## CANT1 – Soluble calcium-activated nucleotidase 1 in Homo sapiens (entries 1 to 248 of 497)

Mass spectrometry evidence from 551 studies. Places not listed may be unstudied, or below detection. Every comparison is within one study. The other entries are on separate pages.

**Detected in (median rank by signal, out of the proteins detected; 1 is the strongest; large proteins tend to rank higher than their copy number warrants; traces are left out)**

sweat: #170 of 920 (2 studies, 160 to 170)
tear fluid and conjunctival cells: #220 of 1100 (1 study)
semen: #320 of 1300 (2 studies, 240 to 400)
uterine fluid: #460 of 2400 (1 study)
seminal plasma: #280 of 780 (1 study)
breast milk: #250 of 460 (1 study)
tear fluid: #600 of 2700 (6 studies, 320 to 1900)
SW1463 cells: #1200 of 8600 (1 study)
cerebrospinal fluid: #370 of 860 (18 studies, middle half 310 to 480)
fibroblasts (Homo sapiens with Human betaherpesvirus 5): #1100 of 6900 (1 study)
bile duct: #980 of 4600 (1 study)
aqueous humor: #510 of 1100 (3 studies, 490 to 610)
colon goblet cells: #1300 of 6800 (1 study)
patient-derived tumoroids: #1300 of 6600 (1 study)
prostate cancer organoids: #1300 of 7100 (1 study)
NUGC-4 cells: #770 of 2300 (1 study)
saliva: #450 of 790 (3 studies, 360 to 540)
BT-20 cells: #1600 of 8100 (1 study)
urine: #800 of 2100 (6 studies, 450 to 1400)
prostate: #1300 of 4700 (2 studies, 780 to 1800)
sputum: #800 of 1800 (3 studies, 480 to 900)
SNU-387 cells: #1500 of 6300 (2 studies, 140 to 2800)
esophagus: #1500 of 5800 (3 studies, 1200 to 3100)
LM2 cells: #1700 of 7400 (1 study)
colorectal cancer organoids: #1600 of 6200 (3 studies, 1400 to 3700)
rectal cancer: #1300 of 4000 (1 study)
PEO1 cells: #1700 of 6300 (1 study)
T47D cells: #1400 of 4300 (8 studies, middle half 1300 to 2100)
jejunal enteroids: #1800 of 6700 (1 study)
SK-BR-3 cells: #1700 of 5600 (3 studies, 850 to 2200)
OE19 cells: #1300 of 3200 (1 study)
EGI-1 cells: #1700 of 5800 (1 study)
enteroids: #1800 of 6300 (1 study)
prostate tumor orthograft (Homo sapiens with Mus musculus): #1300 of 3000 (1 study)
MKN45 cells: #1200 of 2400 (1 study)
H441 cells: #2100 of 7600 (3 studies, 1600 to 2900)
HMC3 cells: #2200 of 8100 (2 studies, 1300 to 3100)
TT cells: #2200 of 8100 (1 study)
SU.86.86 cells: #2200 of 7900 (1 study)
transplanted colon organoids: #1700 of 4700 (1 study)
amniotic fluid: #1100 of 1800 (1 study)
OECM-1 cells: #2100 of 6700 (1 study)
VCaP cells: #2000 of 6300 (2 studies, 2000 to 2100)
MelJuSo cells: #2100 of 6700 (1 study)
RERF-LC-KJ cells: #1500 of 3300 (1 study)
SCaBER cells: #1900 of 5400 (1 study)
NUGC cells: #1200 of 2200 (1 study)
proximal tubular epithelial cells: #2100 of 6400 (1 study)
LNCaP cells: #2100 of 6100 (6 studies, 1200 to 3900)
intestinal organoid monolayers (Homo sapiens with microbial community): #2100 of 6300 (1 study)
PC-3 cells: #2200 of 6900 (7 studies, 980 to 3500)
lung: #2500 of 8800 (1 study)
NCI-H1568 cells: #2300 of 7200 (1 study)
mammary xenograft tumor (Homo sapiens with Mus musculus): #2400 of 8100 (1 study)
KM12 cells: #2000 of 5500 (2 studies, 1900 to 2200)
SNU-C5 cells (Homo sapiens with Escherichia coli): #2700 of 9100 (1 study)
MDA-MB-231-LM2 cells: #2100 of 5600 (1 study)
colon organoids: #2100 of 5400 (2 studies, 1800 to 2400)
SNU-C5 cells: #2600 of 8000 (1 study)
pancreas: #2300 of 6200 (1 study)
HFFF2 cells (Homo sapiens with Human betaherpesvirus 5): #2400 of 6800 (1 study)
T-ALL cells: #2500 of 7500 (1 study)
T cells: #1900 of 4400 (1 study)
fibroblasts: #2500 of 7300 (3 studies, 1800 to 4000)
GP2d cells: #2400 of 6200 (1 study)
MEL202 R625G-DEG cells: #2700 of 7900 (1 study)
MCF-7 cells: #2400 of 6500 (18 studies, middle half 2200 to 2900)
LS180 cells: #3100 of 11000 (1 study)
K029A cells: #2400 of 6300 (1 study)
1BR3-hTERT cells: #2600 of 7400 (1 study)
breast tumor: #2300 of 5700 (2 studies, 1800 to 2800)
cholangiocytes: #2700 of 7500 (1 study)
colorectal tumor: #2300 of 5100 (4 studies, 2200 to 2800)
LS1034 cells: #2800 of 7900 (1 study)
iPSC-derived macrophages: #2700 of 7200 (2 studies, 1900 to 3500)
HCC1937 cells: #2100 of 4100 (1 study)
prostate cancer cells: #2700 of 7100 (3 studies, 770 to 3800)
N/TERT-1 keratinocytes: #2700 of 6900 (1 study)
pancreatic duct-like organoids: #2100 of 3900 (1 study)
pancreatic tumor: #3000 of 8200 (2 studies, 2900 to 3100)
pancreatic tumor epithelium: #1900 of 3200 (1 study)
HT-1080 cells: #3100 of 8500 (2 studies, 2800 to 3400)
LX-2 cells: #2900 of 7300 (2 studies, 2700 to 3000)
OV231 cells: #2900 of 7200 (1 study)
Huh7 cells (Homo sapiens with SARS coronavirus): #2700 of 6500 (1 study)
neutrophils: #2100 of 3900 (2 studies, 1300 to 2900)
intestinal epithelial cell monolayers: #2500 of 5500 (1 study)
blood neutrophils: #2000 of 3500 (4 studies, 1600 to 2600)
A549 cells (Homo sapiens with Simian adenovirus Y25 with Severe acute respiratory syndrome coronavirus 2): #2700 of 6400 (1 study)
iPSC-derived dopaminergic neurons: #3200 of 8800 (1 study)
gastric cancer cell lines: #3000 of 7500 (1 study)
fibroblasts (Homo sapiens with human cytomegalovirus): #2800 of 6600 (1 study)
BT-474 cells: #2700 of 5800 (4 studies, 840 to 4100)
U2OS cells: #2800 of 6700 (11 studies, middle half 2100 to 3200)
SW1990 cells: #2900 of 7000 (1 study)
COR-L24 cells: #3200 of 8500 (1 study)
pericytes (Homo sapiens with Severe acute respiratory syndrome coronavirus 2): #2800 of 6500 (1 study)
colon mucosa: #2100 of 3700 (4 studies, 1900 to 2300)
AsPC-1 cells: #2900 of 6700 (1 study)
HFFF-TERT fibroblasts (Homo sapiens with Human betaherpesvirus 5): #2900 of 7000 (2 studies, 1700 to 4200)
pericytes (Homo sapiens with Human immunodeficiency virus 1 with Severe acute respiratory syndrome coronavirus 2): #2900 of 6500 (1 study)
bronchial epithelial cells (Homo sapiens with Severe acute respiratory syndrome coronavirus 2): #2600 of 5400 (1 study)
exocrine pancreas parenchyma: #2700 of 5900 (1 study)
IMR-90 cells: #3100 of 7500 (1 study)
NCI-H2030 cells: #2900 of 6500 (2 studies, 2100 to 3700)
MDA-MB-468 cells: #3000 of 6700 (3 studies, 1500 to 4000)
JHOC-5 cells: #3000 of 6900 (2 studies, 2400 to 3600)
NIH:OVCAR-3 cells: #2600 of 4900 (1 study)
A549-ACE2 cells (Homo sapiens with Severe acute respiratory syndrome coronavirus 2): #2900 of 6300 (1 study)
bladder cancer cell lines: #2600 of 4900 (1 study)
KYSE-270 cells: #3300 of 8300 (1 study)
D283 Med cells: #3600 of 9600 (1 study)
HT-29 cells: #3400 of 8300 (4 studies, 2900 to 3400)
brain microvascular endothelial cells: #2700 of 5300 (3 studies, 2600 to 3100)
bronchial epithelial cells (Homo sapiens with Severe acute respiratory syndrome-related coronavirus): #2700 of 5400 (1 study)
1321N1 cells: #3900 of 11000 (1 study)
A549-ACE2 cells: #3000 of 6300 (1 study)
HPAC cells: #2900 of 6100 (1 study)
bronchial epithelial cells: #2800 of 5500 (1 study)
pericytes: #3000 of 6500 (1 study)
foreskin fibroblasts: #2600 of 4800 (1 study)
A431 cells: #3400 of 8000 (2 studies, 3200 to 3600)
KM12C cells: #3100 of 6800 (1 study)
placenta barrier model: #3200 of 7000 (1 study)
colorectal adenoma: #2700 of 5200 (2 studies, 2400 to 3000)
low-grade serous ovarian cancer cells: #2200 of 3400 (1 study)
Huh7 cells: #3300 of 7500 (8 studies, middle half 2700 to 3600)
MDA-MB-415 cells: #2400 of 4000 (1 study)
ARPE-19 cells: #3500 of 8300 (1 study)
Ewing sarcoma cells: #3300 of 7300 (1 study)
HLE-B3 cells: #2600 of 4600 (1 study)
colon: #2600 of 4400 (5 studies, 2400 to 3800)
22Rv1 cells: #3100 of 6300 (4 studies, 2000 to 4000)
urothelial cells (Homo sapiens with BK polyomavirus): #3400 of 7500 (1 study)
dermal fibroblasts: #3000 of 5800 (6 studies, 1700 to 5000)
OVCAR-8 cells: #3000 of 6000 (1 study)
urothelial cells: #3400 of 7500 (1 study)
NCI-H660 cells: #3800 of 9500 (1 study)
Hs 578T cells: #3000 of 5600 (2 studies, 2900 to 3000)
MCF7 and T47D cells: #3400 of 7400 (1 study)
A549 cells: #3300 of 7100 (16 studies, middle half 2500 to 4300)
Calu-3 cells: #3400 of 7400 (2 studies, 3200 to 3600)
EBC-1 cells: #2800 of 5000 (2 studies, 1400 to 4200)
AGS cells: #2900 of 5300 (3 studies, 2600 to 3600)
A673 cells: #3200 of 6300 (1 study)
LS174T cells: #3100 of 6000 (1 study)
ES-2 cells: #2800 of 4800 (1 study)
Flp-In T-REx 293 cells: #3700 of 8300 (1 study)
liver metastasis: #3400 of 7000 (1 study)
MIA PaCa-2 cells: #3300 of 6800 (5 studies, 2100 to 4400)
OKF6/TERT1 cells: #2600 of 4100 (1 study)
vertebra: #3100 of 5700 (1 study)
OVCAR-3 cells: #3800 of 8700 (2 studies, 3400 to 4200)
Calu-3 cells (Homo sapiens with Severe acute respiratory syndrome coronavirus 2): #3500 of 7400 (3 studies, 2800 to 3800)
granulosa cells: #2800 of 4600 (3 studies, 2300 to 3700)
DLD-1 cells: #3700 of 7800 (4 studies, 2800 to 4800)
K562 cells: #3500 of 7000 (14 studies, middle half 2500 to 4500)
T24 cells: #3700 of 7700 (2 studies, 2300 to 5100)
sperm: #3400 of 6800 (2 studies)
SH-SY5Y cells: #3900 of 8900 (6 studies, 3100 to 4600)
articular chondrocytes: #3600 of 7200 (1 study)
HepG2 cells: #3600 of 7400 (14 studies, middle half 3400 to 4700)
pancreatic stroma: #3100 of 5300 (1 study)
cultured cancer cells: #3800 of 8300 (1 study)
keratinocytes: #2900 of 4900 (1 study)
BT-549 cells: #3500 of 7000 (3 studies, 3000 to 3700)
liver sinusoidal endothelial cells: #3500 of 6800 (1 study)
U-87 MG cells: #3800 of 7900 (2 studies, 2400 to 5100)
CD4+ T cells: #3700 of 7700 (2 studies, 2900 to 4600)
iPSC-derived cardioids: #2900 of 4600 (1 study)
H1299 cells: #3700 of 7500 (2 studies, 3200 to 4100)
KM12SM cells: #3500 of 6700 (1 study)
GAMG cells: #3600 of 7000 (2 studies, 2700 to 4500)
limbal epithelial stem cells: #2800 of 4100 (1 study)
CD8+ CAR-T cells: #3400 of 6400 (1 study)
SK-OV-3 cells: #3000 of 4900 (1 study)
peripheral blood AML blasts: #3200 of 5500 (1 study)
differentiated neural progenitor cells: #3300 of 5900 (1 study)
HCCLM3 cells: #3300 of 5800 (1 study)
Huh7 cells (Homo sapiens with MERS coronavirus): #3600 of 6900 (1 study)
astrocytes (Homo sapiens with Severe acute respiratory syndrome coronavirus 2): #3300 of 5600 (1 study)
astrocytes (Homo sapiens with Human immunodeficiency virus 1 with Severe acute respiratory syndrome coronavirus 2): #3300 of 5600 (1 study)
HFFF-TERT fibroblasts (Homo sapiens with Vaccinia virus): #3700 of 6900 (2 studies, 3200 to 4100)
mesenchymal stem cells: #3600 of 6800 (1 study)
iPSC-derived endothelial cells: #3600 of 6700 (1 study)
A375 cells: #3800 of 7400 (4 studies, 1800 to 4600)
A-498 cells: #3800 of 7400 (1 study)
EA.hy926 cells: #3900 of 7900 (2 studies, 3600 to 4300)
HFFF2 cells: #3600 of 6700 (1 study)
AML cells: #3400 of 6000 (3 studies, 3300 to 3400)
Caco-2 cells: #3800 of 7400 (1 study)
HaCaT cells (Homo sapiens with Human alphaherpesvirus 1): #3400 of 5800 (1 study)
cancer cell lines: #3600 of 6600 (1 study)
lung adenocarcinoma cells: #3800 of 7100 (2 studies, 2200 to 5300)
SW480 cells: #3800 of 7200 (6 studies, 2500 to 4000)
cancer-associated fibroblasts: #3600 of 6400 (1 study)
A549 cells (Homo sapiens with Influenza A virus): #4200 of 8800 (2 studies, 3400 to 5000)
HEK293T cells (Homo sapiens with Severe acute respiratory syndrome coronavirus 2): #3300 of 5200 (1 study)
SUM159PT cells: #3600 of 6400 (3 studies, 2400 to 4400)
induced hepatocytes: #3400 of 5900 (1 study)
osteoblasts: #3800 of 7100 (1 study)
TIG-3 cells: #3700 of 6700 (1 study)
bone marrow mesenchymal stem cells: #3800 of 7100 (1 study)
KM12L4a cells: #3400 of 5600 (1 study)
OE33 cells: #3300 of 5500 (1 study)
pancreatic cancer cells: #3600 of 6300 (3 studies, 2000 to 4200)
CD4+ CAR-T cells: #3200 of 5100 (1 study)
MCF10A cells: #3900 of 7400 (3 studies, 2900 to 5700)
iPSC-derived astrocytes: #3800 of 6900 (2 studies, 2900 to 4700)
BLM cells: #4000 of 7700 (1 study)
naive pluripotent stem cells: #3000 of 4300 (1 study)
RCC4 cells: #3600 of 6300 (1 study)
Caco-2 cells (Homo sapiens with Severe acute respiratory syndrome coronavirus 2): #3900 of 7400 (1 study)
HL-60 cells: #3400 of 5600 (2 studies, 3200 to 3600)
HUVEC: #4200 of 8500 (3 studies, 3500 to 5200)
Merkel cell carcinoma xenograft tumor (Homo sapiens with Mus musculus): #4700 of 11000 (1 study)
endothelial colony forming cells: #4200 of 8300 (1 study)
THP-1 macrophages: #3600 of 6300 (2 studies, 3500 to 3800)
trophoblast stem cells: #3300 of 5200 (2 studies, 2900 to 3700)
vertebra bone marrow: #3400 of 5400 (1 study)
breast: #3500 of 5900 (1 study)
Flp-In 293 cells: #4000 of 7700 (1 study)
MM6 cells: #3600 of 5900 (1 study)
mobilized peripheral blood CD34+ cells: #4200 of 8300 (1 study)
CaOV3 cells: #3300 of 5000 (1 study)
LNCaP AI cells: #3800 of 6700 (1 study)
pancreatic neuroendocrine neoplasm: #3900 of 7000 (1 study)
skull: #3300 of 5100 (1 study)
metastatic pancreatic ductal adenocarcinoma tumor: #3900 of 7000 (1 study)
DKFZ-BT66 cells: #3500 of 5700 (1 study)
HCT116 cells: #4000 of 7200 (13 studies, middle half 3500 to 4200)
A549-hACE2 cells (Homo sapiens with Severe acute respiratory syndrome coronavirus 2): #3800 of 6700 (1 study)
liver: #3700 of 6300 (2 studies, 2000 to 5400)
NB1 cells: #4300 of 8300 (2 studies, 4200 to 4400)
astrocytes: #3500 of 5600 (1 study)
kidney tubular epithelial cells: #4500 of 9200 (1 study)
umbilical vein endothelial cells: #3800 of 6500 (1 study)
exocrine pancreas: #3600 of 5800 (2 studies, 2800 to 4400)
embryoid bodies: #3300 of 4700 (1 study)
iPSC-derived midbrain progenitor cells: #3900 of 6700 (1 study)
glioblastoma cells: #4400 of 8700 (2 studies, 4100 to 4800)
fibroblasts (Homo sapiens with Murine respirovirus): #4100 of 7300 (1 study)
THP-1 macrophages (Homo sapiens with Vaccinia virus): #4000 of 7200 (1 study)
ERα-CALUX cells: #3300 of 4700 (1 study)
pelvis: #3500 of 5400 (1 study)
A549-hACE2 cells: #3900 of 6700 (1 study)
cultured breast cell line: #4000 of 6900 (1 study)
embryonic stem cells: #4500 of 9000 (3 studies, 3600 to 4700)